# Proteins co-purifying with HA-tagged Gid7 from ethanol-grown baker's yeast

Gid7 is a WD40-repeat subunit of the yeast GID E3 ubiquitin ligase that is thought to help core GID complexes assemble into larger structures. HA-tagged Gid7 was immunoprecipitated from Saccharomyces cerevisiae grown on ethanol as the carbon source, and the precipitate was compared with anti-HA pull-downs from untagged ethanol-grown cells.

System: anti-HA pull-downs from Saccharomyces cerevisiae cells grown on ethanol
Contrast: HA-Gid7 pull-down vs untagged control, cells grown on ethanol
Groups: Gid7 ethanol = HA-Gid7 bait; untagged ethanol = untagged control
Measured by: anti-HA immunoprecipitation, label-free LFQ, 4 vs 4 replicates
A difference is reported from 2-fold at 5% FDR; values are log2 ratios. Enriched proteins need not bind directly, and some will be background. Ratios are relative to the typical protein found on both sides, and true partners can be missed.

Of 268 proteins tested, 9 were enriched.

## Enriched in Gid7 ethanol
GID7 (GID complex subunit 7) [P25569]: +10.4, 4/4 agree.

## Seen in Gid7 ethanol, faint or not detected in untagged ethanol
VID30 (GID complex subunit 1) [P53076]: 4/4 replicates; GID8 (GID complex subunit 8) [P40208]: 4/4 replicates; VID28 (GID complex subunit 5) [P40547]: 4/4 replicates; FYV10 (GID complex subunit 9) [P40492]: 4/4 replicates; RMD5 (E3 ubiquitin-protein ligase RMD5) [Q12508]: 4/4 replicates; VID24 (GID complex substrate-recognition subunit 4) [P38263]: 4/4 replicates; GID12 (GID complex associated protein 12) [Q12027]: 4/4 replicates; YLR149C (Uncharacterized protein YLR149C) [Q99296]: 4/4 replicates.

Every enriched protein besides the bait is a GID component or associate: Gid1 (Vid30), Gid5 (Vid28), Gid8, Rmd5, Gid9 (Fyv10), Gid4 (Vid24), Gid12 and YLR149C. YLR149C is Gid11, the substrate receptor that is made when cells shift to ethanol. Its recovery with Gid7 indicates that it binds the Gid7-containing ligase under these conditions.